**Drosophila melanogaster mRpL44 (Mitochondrial ribosomal protein L44)**

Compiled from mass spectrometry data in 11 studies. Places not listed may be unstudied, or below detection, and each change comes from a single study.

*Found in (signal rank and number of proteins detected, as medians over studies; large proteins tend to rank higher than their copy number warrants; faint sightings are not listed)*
• flight muscle  rank 430 of 2200 (1 study)
• prepupa  rank 2100 of 6900 (1 study)
• whole body  rank 2000 of 4900 (2 studies, 1300 to 2600)
• testis  rank 2400 of 5700 (1 study)
• midgut  rank 1600 of 2400 (1 study)
• larva  rank 2300 of 5100 (2 studies)
• head  rank 2600 of 5800 (2 studies, 2100 to 3100)

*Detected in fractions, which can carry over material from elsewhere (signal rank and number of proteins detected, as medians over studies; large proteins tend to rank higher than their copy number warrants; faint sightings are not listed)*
• L2-4 cells, final pellet  rank 960 of 3300 (1 study)
• L2-4 cells, membranes  rank 1100 of 3900 (1 study)

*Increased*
• heterozygous atg2 mutation vs mtDNA mutator alone — whole third instar Drosophila melanogaster larvae — 1.6x (n=4)
• heterozygous dilp1 mutation vs mtDNA mutator alone — whole third instar Drosophila melanogaster larvae — 1.5x (n=4)

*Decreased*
• POLγ exonuclease-deficient mtDNA mutator vs tamas wild-type control — whole third instar Drosophila melanogaster larvae — 1.5x (n=4)

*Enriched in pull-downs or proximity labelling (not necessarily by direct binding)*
• Vasa-GFP pull-down vs GFP alone — anti-GFP pull-downs from ovaries of transgenic Drosophila melanogaster flies — quantified only in Vasa (n=3)

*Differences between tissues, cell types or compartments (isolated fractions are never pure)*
• jump muscle vs flight muscle — Drosophila melanogaster — 3.5x lower (n=2)